# G-strand telomere binding protein 1 (GBP1), Chlamydomonas reinhardtii

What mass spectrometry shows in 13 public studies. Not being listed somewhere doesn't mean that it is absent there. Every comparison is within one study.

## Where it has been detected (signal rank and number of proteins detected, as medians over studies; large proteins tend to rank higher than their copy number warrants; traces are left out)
- cultured cells	#110 of 1900 (11 studies, middle half 80 to 140)

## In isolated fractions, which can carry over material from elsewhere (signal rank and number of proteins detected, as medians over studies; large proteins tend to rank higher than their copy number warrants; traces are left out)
- cultured cells, thylakoids	#250 of 2200 (1 study)
- cultured cells, membranes	#430 of 1800 (1 study)